## Mus musculus UBX domain-containing protein 2B (Ubxn2b)

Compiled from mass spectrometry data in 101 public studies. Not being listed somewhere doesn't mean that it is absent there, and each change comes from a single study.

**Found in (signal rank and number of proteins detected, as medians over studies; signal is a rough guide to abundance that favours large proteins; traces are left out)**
- ovary | rank 550 of 7900 (1 study)
- tenocytes | rank 650 of 6200 (1 study)
- femur | rank 660 of 6200 (1 study)
- forearm bone | rank 800 of 6400 (1 study)
- intestine | rank 890 of 7800 (2 studies, 620 to 1200)
- pelvis | rank 830 of 6100 (1 study)
- muscle-tendon junction | rank 650 of 3400 (1 study)
- CGR8 cells | rank 1200 of 6000 (1 study)
- spleen | rank 1500 of 8200 (6 studies, 700 to 4100)
- tendon | rank 1100 of 3600 (1 study)
- cerebellum | rank 1700 of 6900 (3 studies, 900 to 4800)
- muscle stem cells | rank 1700 of 6900 (1 study)
- pancreatic cancer cells | rank 1700 of 7100 (1 study)
- Neuro-2a cells | rank 1800 of 7200 (2 studies, 740 to 2800)
- pancreas | rank 2000 of 7400 (2 studies, 1200 to 2900)
- aorta | rank 1600 of 4800 (1 study)
- full-grown oocytes | rank 1600 of 4200 (1 study)
- small intestine | rank 2100 of 6900 (1 study)
- cortical neurons | rank 1900 of 5500 (3 studies, 600 to 5200)
- forebrain excitatory neurons | rank 1800 of 4700 (1 study)
- brain endothelial cells | rank 2300 of 7200 (1 study)
- hippocampal neurons | rank 2500 of 8000 (1 study)
- visceral adipose tissue | rank 2600 of 8700 (1 study)
- calvaria | rank 1900 of 4600 (1 study)
- mast cells | rank 2400 of 6600 (1 study)
- CD4+ T cells | rank 2700 of 7500 (2 studies, 850 to 4500)
- Hepa 1-6 cells | rank 2900 of 7800 (1 study)
- astrocytes | rank 2700 of 6200 (1 study)
- mini-oocytes | rank 2700 of 6000 (1 study)
- prefrontal cortex | rank 2900 of 6300 (2 studies, 2400 to 3300)
- cerebral cortex | rank 3000 of 6800 (7 studies, 1600 to 4100)
- lung | rank 3300 of 8400 (3 studies, 1700 to 4200)
- bone marrow inflammatory monocytes | rank 3000 of 6700 (1 study)
- pluripotent stem cells | rank 3100 of 7000 (1 study)
- gonadal white adipocytes | rank 3200 of 7600 (1 study)
- spinal cord macrophages | rank 3400 of 8400 (1 study)
- primary neurons | rank 3700 of 9200 (1 study)
- IMG microglial cells | rank 3600 of 8100 (1 study)
- embryonic cerebral cortex | rank 3000 of 5300 (1 study)
- cortex | rank 3400 of 6700 (1 study)
- cytotoxic T cells | rank 3400 of 6800 (2 studies)
- hippocampus | rank 3400 of 6500 (13 studies, middle half 2700 to 4100)
- neural progenitor cells | rank 3400 of 6300 (1 study)
- thalamus | rank 4100 of 8800 (1 study)
- brain | rank 3600 of 6800 (16 studies, middle half 1800 to 4400)
- striatum | rank 3500 of 5700 (7 studies, 3100 to 4200)
- cortical neurons (Mus musculus with West Nile virus) | rank 3300 of 4800 (1 study)
- nucleus accumbens | rank 3600 of 5400 (1 study)

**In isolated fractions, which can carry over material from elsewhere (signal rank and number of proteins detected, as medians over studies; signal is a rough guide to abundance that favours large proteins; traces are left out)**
- mesothelial cells, cytosol | rank 440 of 4200 (1 study)
- small intestinal epithelial cells, cytosol | rank 540 of 4900 (1 study)
- hippocampus, cytosol | rank 1300 of 7800 (1 study)
- cerebral cortex, cytosol | rank 1400 of 8200 (1 study)
- cerebral cortex, synaptosomes | rank 2400 of 8100 (1 study)

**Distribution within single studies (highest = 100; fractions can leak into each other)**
- cerebral cortex 100, hippocampus 85, cerebellum 42
- brain 100, kidney 51, liver 34
- dorsal spinal cord 100, sciatic nerve 17

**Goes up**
- B cells purified from lymph nodes of adult C57BL/6 mice; anti-IgM + IL-4 (40 h) vs naive: 1.8x (n=3)
- epiblast-like cells differentiated for 48 h from mouse J1 embryonic stem cells vs naive mouse J1 embryonic stem cells cultured in 2i/LIF; epiblast-like cells (48 h differentiation) vs naive embryonic stem cells, both wild type: 1.5x (n=3)
- cultured primary mouse mast cells; IL-4 vs untreated: 1.9x (n=4)
- cultured primary mouse mast cells; IgE and IL-4 vs untreated: 1.9x (n=4)
- cultured primary mouse mast cells; IgE and IL-33 vs untreated: 1.9x (n=4)
- cultured primary mouse mast cells; IL-4 and IL-33 vs untreated: 2.8x (n=4)
- cultured primary mouse mast cells; IgE, IL-4 and IL-33 vs untreated: 2.4x (n=4)
- sorted male germ cells from mouse testis; zygotene vs leptotene spermatocytes: quantified only in Zygotene (n=3)

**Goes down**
- splenic CD23+ B cells from mice, purified and stimulated in vitro; TLR9 ligand added vs none, in wild-type B cells stimulated with anti-IgM and anti-CD40: 1.3x (n=4)
- splenic CD23+ B cells from mice, purified and stimulated in vitro; TLR9 ligand added vs none, in Rock1 knockout B cells stimulated with anti-IgM and anti-CD40: 1.3x (n=4)
- primary CD4+ T cells from mice transduced with an empty vector; CD3/CD28 activation for 24 h vs non-stimulated, empty vector: 2.1x (n=4)
- primary CD4+ T cells from mice transduced with an empty vector; CD3/CD28 activation for 48 h vs non-stimulated, empty vector: 5.4x (n=4)
- liver of male C57BL/6 mice; NPLC0393 vs no NPLC0393, both with CCl4: 1.3x (n=3)
- oocyte-like cells (mini-oocytes) induced in culture from mouse embryonic stem cells vs fully grown oocytes collected from ovaries of mice; 4F mini-oocytes (day 21) vs in vivo fully grown oocytes: 2.6x (n=3)
- oocyte-like cells (mini-oocytes) induced in culture from mouse embryonic stem cells vs fully grown oocytes collected from ovaries of mice; 8F mini-oocytes (day 21) vs in vivo fully grown oocytes: 3.5x (n=3)
- pancreas of mice; cerulein-induced acute pancreatitis vs sham: 2.9x (n=6)

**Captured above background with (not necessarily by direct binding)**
- streptavidin pull-downs of biotinylated proteins from cortex of adult mice with astrocyte-specific AAV expression; astrocyte TurboID pull-down vs tdTomato control pull-down, both PBS-injected: quantified only in TurboID PBS (n=3)
- streptavidin pull-downs of biotinylated proteins from cortex of adult mice with astrocyte-specific AAV expression; astrocyte TurboID pull-down vs tdTomato control pull-down, both LPS-injected: 15x (n=3)
- anti-FLAG pull-downs from cultured mouse primary neurons; FLAG-Egr1-uORF pull-down vs NIF control pull-down, with 1 h cLTP: 3.4x (n=3)

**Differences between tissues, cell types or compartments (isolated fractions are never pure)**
- Mus musculus; cerebellum vs frontal cortex: 2.1x lower (n=8)
- Mus musculus; dorsal spinal cord vs dorsal root ganglia: quantified only in Spinal cord (n=6)
- Mus musculus; kidney vs brain: 2x lower (n=2)
- Mus musculus; liver vs brain: 2.9x lower (n=2)
- Mus musculus nuclear extract; lung vs liver, ZT7: 2.4x higher (n=3)

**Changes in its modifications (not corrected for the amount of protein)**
- S235 phosphorylation (Q0KL01): mouse Ba/F3 pro-B cells expressing JAK2; JAK2 V617F vs wild-type JAK2, both untreated: quantified only in V617F untreated (n=4)
- S235 phosphorylation (Q0KL01): cultured hippocampal neurons from mouse embryos (DIV21); high KCl (56 mM, 5 min) vs low KCl (5.6 mM, 5 min): 1.5x higher (n=4)
- S56 phosphorylation (Q0KL01): Erk1-knockout, Erk2-null mouse embryonic stem cells expressing analogue-sensitive Erk2 Q103A and inducible cRAF-ErT2; 4OHT induction of cRAF-ErT2 (2 h) vs non-induced, both with DMSO: 1.5x higher (n=3)
- S56 phosphorylation (Q0KL01): Erk1-knockout, Erk2-null mouse embryonic stem cells expressing analogue-sensitive Erk2 Q103A and inducible cRAF-ErT2; 1-NM-PP1 vs DMSO pretreatment, both with 4OHT induction: 1.7x lower (n=3)
- S66 phosphorylation (Q0KL01): cortex of 4-6 week-old mice; TrkC D240A;D242A knock-in vs wild type: 1.5x higher (n=4)
- S66 phosphorylation (Q0KL01): cultured hippocampal neurons from mouse embryos (DIV21); high KCl (56 mM, 5 min) vs low KCl (5.6 mM, 5 min): 1.6x higher (n=4)
- S66 phosphorylation (Q0KL01): hippocampus of adult male C57BL/6N mice; pilocarpine-induced status epilepticus vs mock treatment, both 4 h after, diazepam given to both: 1.4x lower (n=4)
- T59 phosphorylation (Q0KL01): Erk1-knockout, Erk2-null mouse embryonic stem cells expressing analogue-sensitive Erk2 Q103A and inducible cRAF-ErT2; 4OHT induction of cRAF-ErT2 (2 h) vs non-induced, both with DMSO: 2.2x higher (n=3)
- T59 phosphorylation (Q0KL01): Erk1-knockout, Erk2-null mouse embryonic stem cells expressing analogue-sensitive Erk2 Q103A and inducible cRAF-ErT2; 1-NM-PP1 vs DMSO pretreatment, both with 4OHT induction: 2.3x lower (n=3)